**ARMC9 – LisH domain-containing protein ARMC9 in Homo sapiens (entries 1 to 177 of 354)**

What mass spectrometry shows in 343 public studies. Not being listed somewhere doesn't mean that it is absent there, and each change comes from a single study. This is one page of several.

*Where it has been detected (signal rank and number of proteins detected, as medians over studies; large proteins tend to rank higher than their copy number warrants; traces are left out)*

- HFFF2 cells  #270 of 6700 (1 study)
- SK-MEL-28 cells  #430 of 7000 (2 studies, 340 to 520)
- A2780 cells  #460 of 6100 (4 studies, 230 to 670)
- osteoblasts  #530 of 7100 (1 study)
- LN-229 cells  #310 of 1100 (1 study)
- MEL202 R625G-DEG cells  #920 of 7900 (1 study)
- olfactory neuroepithelial cells  #580 of 2900 (1 study)
- BJ-5ta cells  #880 of 6400 (1 study)
- mesangial cells  #1000 of 6800 (1 study)
- UPMM3 cells  #710 of 3200 (1 study)
- MRC-5 cells (Homo sapiens with Simian adenovirus Y25 with Severe acute respiratory syndrome coronavirus 2)  #1000 of 5900 (1 study)
- kidney tubular epithelial cells  #1300 of 9200 (1 study)
- lentoid bodies  #1300 of 8700 (1 study)
- UPMM2 cells  #740 of 3000 (1 study)
- WM239A cells  #1200 of 7200 (1 study)
- retinal pigment epithelium  #1400 of 7100 (1 study)
- valve interstitial cells  #1500 of 7600 (1 study)
- MRC-5 cells  #1200 of 4700 (2 studies, 810 to 1600)
- Caki-1 cells  #1000 of 3400 (1 study)
- menstrual blood-derived mesenchymal stem cells  #640 of 1300 (1 study)
- HFF-1 cells (Homo sapiens with Monkeypox virus)  #1000 of 3000 (1 study)
- BT-549 cells  #1600 of 7200 (2 studies, 1200 to 2000)
- bone marrow mesenchymal stem cells  #1600 of 7100 (1 study)
- soleus muscle  #1500 of 5800 (1 study)
- hepatic stellate cells  #1600 of 6400 (1 study)
- cancer-associated fibroblasts  #1600 of 6700 (2 studies, 1600 to 1700)
- foreskin fibroblasts  #1100 of 3000 (3 studies, 750 to 1900)
- HFF-1 cells  #1600 of 4700 (4 studies, 1000 to 3700)
- UPMD2 cells  #1300 of 3200 (1 study)
- renal proximal tubular epithelial cells (Homo sapiens with BK polyomavirus)  #2000 of 7500 (1 study)
- renal proximal tubular epithelial cells  #2100 of 7500 (1 study)
- placenta barrier model  #2000 of 7000 (1 study)
- synovial fibroblasts  #1900 of 6000 (1 study)
- 2-cell embryo  #1900 of 6100 (1 study)
- gingival fibroblasts (Homo sapiens with Human alphaherpesvirus 1)  #1800 of 5200 (1 study)
- glioblastoma cells  #2300 of 8700 (2 studies, 1400 to 3100)
- Tig120 fibroblasts  #1500 of 3500 (1 study)
- giant cell tumor of bone cells  #2100 of 7000 (1 study)
- K029A cells  #2100 of 6600 (1 study)
- SK-MEL-2 cells  #2100 of 6600 (1 study)
- hTERT RPE-1 cells  #2200 of 7100 (3 studies, 1100 to 2300)
- SUM159PT cells  #1900 of 5600 (3 studies, 1300 to 4300)
- iPSC-derived astrocytes  #2200 of 6900 (2 studies, 1300 to 3100)
- oocytes  #1100 of 1900 (1 study)
- IMR-90 cells  #2300 of 7500 (1 study)
- QH cells  #1600 of 3500 (1 study)
- mesenchymal stem cells  #2100 of 6300 (3 studies, 1300 to 4600)
- bone marrow mesenchymal progenitor cells  #1600 of 3500 (1 study)
- germinal vesicle oocytes  #2100 of 6000 (1 study)
- iPSC-derived myoblasts  #2100 of 5700 (1 study)
- SK-BR-3 cells  #2100 of 5600 (1 study)
- blood outgrowth endothelial cells  #2500 of 8300 (1 study)
- cancer cell lines  #2400 of 6900 (2 studies, 250 to 4500)
- BJ fibroblasts  #1400 of 2500 (1 study)
- coronary artery smooth muscle cells  #1700 of 3600 (2 studies, 1700 to 1800)
- dermal fibroblasts  #2200 of 5700 (8 studies, middle half 1300 to 3200)
- MO3.13 cells  #1300 of 2000 (1 study)
- osteosarcoma cells  #2500 of 7100 (1 study)
- ARPE-19 cells  #2400 of 6600 (2 studies, 2300 to 2500)
- hESC-derived organoids  #2600 of 7200 (1 study)
- LM2 cells  #2600 of 7400 (1 study)
- MDA-MB-231-LM2 cells  #2300 of 5600 (1 study)
- skin fibroblasts  #2000 of 4300 (6 studies, 920 to 4800)
- A-498 cells  #2800 of 7400 (1 study)
- PSN1 cells  #3100 of 8900 (1 study)
- OMM2.5 cells  #1900 of 3400 (1 study)
- D283 Med cells  #3300 of 9600 (1 study)
- lung endothelial cells  #3100 of 8500 (1 study)
- articular chondrocytes  #2900 of 7200 (1 study)
- MelJuSo cells  #2800 of 6700 (1 study)
- iPSC-derived neural cells  #3100 of 8300 (1 study)
- iPSC-derived midbrain progenitor cells  #2800 of 6700 (1 study)
- NT2-D1 cells  #2400 of 4800 (1 study)
- granulosa cells  #2300 of 4600 (1 study)
- HFF-1 cells (Homo sapiens with Human betaherpesvirus 5)  #2500 of 5100 (1 study)
- A549 cells (Homo sapiens with Simian adenovirus Y25 with Severe acute respiratory syndrome coronavirus 2)  #2800 of 6400 (1 study)
- HFFF-TERT fibroblasts (Homo sapiens with human cytomegalovirus)  #3000 of 7300 (1 study)
- kidney endothelial cells  #3200 of 8500 (1 study)
- cardiac endothelial cells  #3200 of 8400 (1 study)
- SNU-387 cells  #2800 of 6300 (2 studies, 740 to 4900)
- iPSC-derived retinal pigment epithelium  #3100 of 7600 (1 study)
- bone marrow mesenchymal stromal cells  #2800 of 5800 (1 study)
- iPSC-derived neuronal cells  #3100 of 7600 (1 study)
- cardiac fibroblasts  #2300 of 3900 (1 study)
- NB1 cells  #3300 of 8300 (2 studies, 2500 to 4200)
- THP-1 macrophages (Homo sapiens with Vaccinia virus)  #3100 of 7200 (1 study)
- PC-3 cells  #3100 of 7200 (6 studies, 1800 to 4400)
- pancreatic cancer cells  #2900 of 6300 (3 studies, 870 to 3500)
- Hs 578T cells  #2800 of 5600 (2 studies, 2600 to 3100)
- aortic endothelial cells  #3500 of 8600 (1 study)
- stem cell-derived cerebral organoids  #2800 of 5600 (1 study)
- iPSC-derived cardiac cells  #3100 of 6800 (1 study)
- HaCaT cells (Homo sapiens with Human alphaherpesvirus 1)  #3100 of 6600 (1 study)
- brain endothelial cells  #3500 of 8500 (1 study)
- U-87 MG cells  #3300 of 7400 (3 studies, 1600 to 3900)
- iPSC-derived endothelial cells  #3100 of 6700 (1 study)
- MIA PaCa-2 cells  #3200 of 6900 (4 studies, 2200 to 5900)
- TIG-3 cells  #3200 of 6700 (1 study)
- THP-1 macrophages  #2900 of 5500 (5 studies, 1600 to 3800)
- OCI-AML2 cells  #2600 of 4400 (1 study)
- SH-SY5Y cells  #3400 of 7500 (10 studies, middle half 2300 to 3800)
- embryonic stem cells  #3700 of 9000 (3 studies, 1900 to 4400)
- LX-2 cells  #3300 of 7300 (2 studies, 3300 to 3400)
- CHME3 cells  #2400 of 3800 (1 study)
- 1321N1 cells  #4100 of 11000 (1 study)
- MDA-MB-231 cells  #3100 of 6300 (10 studies, middle half 2700 to 3700)
- liver endothelial cells  #3600 of 8400 (1 study)
- neural stem cells  #3700 of 8400 (2 studies, 3400 to 4000)
- cultured adipocytes  #3100 of 6000 (1 study)
- SNU-423 cells  #3300 of 6600 (1 study)
- T24 cells  #3500 of 7700 (2 studies, 2000 to 5100)
- T47D cells  #3200 of 6200 (2 studies, 2900 to 3600)
- urothelial cells (Homo sapiens with BK polyomavirus)  #3600 of 7500 (1 study)
- SCC13 cells  #2700 of 4400 (1 study)
- dental pulp stem cells  #2700 of 4400 (1 study)
- MCF10A cells  #3600 of 7400 (3 studies, 2500 to 6000)
- neural progenitor cells  #3600 of 7500 (2 studies, 3100 to 4100)
- fibroblasts (Homo sapiens with Murine respirovirus)  #3600 of 7300 (1 study)
- tumor pericytes  #3200 of 5600 (1 study)
- urothelial cells  #3700 of 7500 (1 study)
- fibroblasts  #3600 of 7300 (1 study)
- A549 cells  #3800 of 7900 (9 studies, middle half 3200 to 4600)
- COR-L24 cells  #3900 of 8500 (1 study)
- SaOS-2 cells  #3600 of 7000 (1 study)
- blastocyst  #3300 of 5800 (1 study)
- HFFF-TERT fibroblasts  #3600 of 6900 (2 studies, 2300 to 5000)
- iPSC-derived neurons  #3900 of 7500 (4 studies, 3200 to 4300)
- A375 cells  #3500 of 6100 (9 studies, middle half 2500 to 3700)
- melanoma  #3900 of 7400 (2 studies, 3000 to 4800)
- SK-OV-3 cells  #3100 of 4900 (2 studies, 2900 to 3300)
- HEK293T cells  #4100 of 8100 (9 studies, middle half 3600 to 4200)
- THP-1 cells  #3200 of 5200 (2 studies, 2700 to 3800)
- HUVEC  #3600 of 6500 (5 studies, 2500 to 4200)
- H1299 cells  #3900 of 7500 (2 studies, 3500 to 4300)
- Panc-1 cells  #3700 of 6600 (5 studies, 2400 to 4300)
- MDA-MB-468 cells  #4100 of 8200 (2 studies, 2800 to 5500)
- iPSC-derived astrocytes (Homo sapiens with JC polyomavirus)  #4000 of 7600 (1 study)
- Flp-In T-REx 293 cells  #4200 of 8300 (1 study)
- 293T cells  #4000 of 7600 (1 study)
- white matter  #3800 of 6900 (1 study)
- HEK293T cells (Homo sapiens with Severe acute respiratory syndrome coronavirus 2)  #3300 of 5200 (1 study)
- HCT116 cells  #4100 of 7800 (7 studies, 2000 to 5700)
- 293T cells (Homo sapiens with Severe acute respiratory syndrome coronavirus 2)  #4000 of 7600 (1 study)
- 1BR3-hTERT cells  #4000 of 7400 (1 study)
- cultured breast cell line  #3900 of 6900 (1 study)
- cerebral organoids  #4000 of 7200 (4 studies, 2200 to 5100)
- GAMG cells  #3900 of 7000 (2 studies, 3300 to 4500)
- RKO cells  #3900 of 7000 (5 studies, 2800 to 4700)
- RC-K8 cells  #4200 of 7800 (1 study)
- Huh7 cells  #3900 of 6900 (2 studies, 1900 to 5900)
- HFFF-TERT fibroblasts (Homo sapiens with Human betaherpesvirus 5)  #3700 of 6200 (1 study)
- BT-474 cells  #4100 of 7700 (2 studies, 2600 to 5700)
- KURAMOCHI cells  #3400 of 5100 (1 study)
- endothelial colony forming cells  #4300 of 8300 (1 study)
- cholangiocytes  #4100 of 7500 (1 study)
- iPSC-derived dopaminergic neurons  #4400 of 8800 (1 study)
- HepG2 cells  #4300 of 8200 (1 study)
- NCI-H1975 cells  #4200 of 7900 (1 study)
- HEK293 cells  #4300 of 7900 (14 studies, middle half 3900 to 5100)
- ES-2 cells  #3300 of 4800 (1 study)
- HT-1080 cells  #4000 of 6900 (2 studies, 3000 to 5000)
- induced pluripotent stem cells  #4300 of 7800 (11 studies, middle half 3700 to 4600)
- HFFF-TERT fibroblasts (Homo sapiens with Vaccinia virus)  #4000 of 6900 (2 studies, 2700 to 5400)
- microglia  #4100 of 7200 (1 study)
- NIH:OVCAR-3 cells  #3400 of 4900 (1 study)
- OVSAHO cells  #3400 of 5000 (1 study)
- A375R cells  #3600 of 5600 (1 study)
- Ramos cells  #4000 of 6700 (2 studies, 3900 to 4100)
- trophectoderm-like cells  #4600 of 8600 (1 study)
- HMC3 cells  #4500 of 8200 (1 study)
- BLM cells  #4300 of 7700 (1 study)
- synovial membrane  #4100 of 7000 (1 study)
- dermal microvascular endothelial cells  #4000 of 6700 (2 studies, 3700 to 4400)
- iPSC-derived macrophages  #3600 of 5300 (3 studies, 1400 to 4700)
- breast tumor  #4100 of 6700 (1 study)
- HAP1 cells  #4300 of 7600 (5 studies, 3100 to 5300)
- embryoid bodies  #4200 of 7200 (1 study)